Inorganic phosphate transporter PHO86 (PHO86) in Saccharomyces cerevisiae

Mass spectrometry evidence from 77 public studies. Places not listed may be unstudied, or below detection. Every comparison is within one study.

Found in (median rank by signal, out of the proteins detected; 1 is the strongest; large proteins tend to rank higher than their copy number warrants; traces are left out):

  cultured cells [rank 1000 of 3300 (61 studies, middle half 860 to 1400)]
  meiotic cells [rank 1200 of 2600 (1 study)]

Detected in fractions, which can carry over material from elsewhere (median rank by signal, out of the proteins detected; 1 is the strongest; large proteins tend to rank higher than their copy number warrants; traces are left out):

  cultured cells, 6,000 g pellet [rank 340 of 4000 (1 study)]
  cultured cells, vacuolar membrane [rank 390 of 2600 (1 study)]
  cultured cells, 1,000 g pellet [rank 520 of 3900 (1 study)]
  cultured cells, vacuoles [rank 370 of 2000 (1 study)]
  cultured cells, 12,000 g pellet [rank 520 of 3600 (1 study)]
  cultured cells, ER membranes, Elo3 immunoisolation [rank 430 of 2100 (1 study)]
  cultured cells, 3,000 g pellet [rank 600 of 3900 (1 study)]
  cultured cells, ER membranes, Rtn1 immunoisolation [rank 500 of 2300 (1 study)]
  cultured cells, insoluble fraction [rank 740 of 3300 (1 study)]
  cultured cells, mitochondria [rank 870 of 3000 (3 studies, 540 to 970)]

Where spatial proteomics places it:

  endoplasmic reticulum [yeast cells]

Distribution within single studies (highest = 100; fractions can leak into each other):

  fractions of cultured cells: ER membranes, Rtn1 immunoisolation 100, carbonate-washed membranes 20, crude membranes 10, whole 5
  fractions of cultured cells: 6,000 g pellet 100, 3,000 g pellet 68, 1,000 g pellet 68, 12,000 g pellet 58, down to 24,000 g pellet 16

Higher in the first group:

  Saccharomyces cerevisiae cells | ethanol vs glucose as carbon source, wild type | 1.6-fold (n=4)
  haploid Saccharomyces cerevisiae cells grown in SCD medium | prior heat shock vs no heat shock, 1 h glucose starvation with antimycin A | 1.8-fold (n=4)
  mitochondria isolated from Saccharomyces cerevisiae YPH499 cells | 37 °C vs 23 °C in wild type | 1.6-fold (n=4)

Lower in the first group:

  soluble fraction of Saccharomyces cerevisiae cultures | 37 °C for 30 min then recovery at 25 °C vs 25 °C | 30-fold (n=3)
  soluble fraction of Saccharomyces cerevisiae cultures | 46 °C for 30 min vs 25 °C | 4-fold (n=3)
  Saccharomyces cerevisiae chemostat cultures at dilution rate 0.2 per hour | nitrogen limitation (C/N 30) vs carbon limitation | 1.4-fold (n=2)
  Saccharomyces cerevisiae chemostat cultures at dilution rate 0.2 per hour | nitrogen limitation (C/N 50) vs carbon limitation | 1.8-fold (n=2)
  Saccharomyces cerevisiae chemostat cultures at dilution rate 0.2 per hour | nitrogen limitation (C/N 115) vs carbon limitation | 2.1-fold (n=2)
  Saccharomyces cerevisiae anchor-away strain cells | 42 °C for 30 min vs 25 °C, Hsf1-depleted Msn2/4-deleted cells | 1.8-fold (n=3)
  Saccharomyces cerevisiae cells | UPF3 deletion vs wild type | 1.7-fold (n=4)
  Saccharomyces cerevisiae W303-derived yeast cells | pho81 deletion vs wild type, both under phosphate starvation | 2.1-fold (n=3)
  Saccharomyces cerevisiae W303-derived yeast cells | atg13 pho81 double deletion vs wild type, both under phosphate starvation | 2.2-fold (n=3)
  clarified lysate of Saccharomyces cerevisiae BY4742 cells from log-phase culture | desiccated and rehydrated soluble fraction vs total lysate | 6.3-fold (n=3)

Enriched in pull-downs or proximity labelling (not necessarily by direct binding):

  TAP-tag purifications from Saccharomyces cerevisiae cells vs total protein extract of Saccharomyces cerevisiae cells | Dhh1-TAP pull-down vs total extract | 21-fold (n=3)
  cobalt-affinity pull-downs from UV-irradiated Saccharomyces cerevisiae W303 cells | His-Hsc82 pull-down vs untagged strain pull-down | 3.5-fold (n=3)
  anti-GFP pull-downs from Saccharomyces cerevisiae cells grown in galactose medium | Hsp78-GFP pull-down vs control pull-down | 2.9-fold (n=4)
  anti-GFP pull-downs from Saccharomyces cerevisiae rho0 cells lacking mitochondrial DNA grown in galactose medium | Hsp78-GFP pull-down vs control pull-down, both in rho0 cells | 4.7-fold (n=4)
  anti-ALFA pull-downs from Saccharomyces cerevisiae cells | ALFA-tagged Lcb1 pull-down vs untagged control pull-down | 5.7-fold (n=3)
  anti-EWSR1 immunoprecipitates from Saccharomyces cerevisiae cells | EWS::FLI1-expressing cells vs empty plasmid cells, anti-EWSR1 pull-down | 2.4-fold (n=3)

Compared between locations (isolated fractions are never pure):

  Saccharomyces cerevisiae cells expressing Elo3 bait grown in SCD complete medium | Elo3-isolated ER membranes vs whole cell lysate | 26-fold higher (n=3)
  Saccharomyces cerevisiae cells expressing Rtn1 bait grown in SCD complete medium | Rtn1-isolated ER membranes vs whole cell lysate | 20-fold higher (n=3)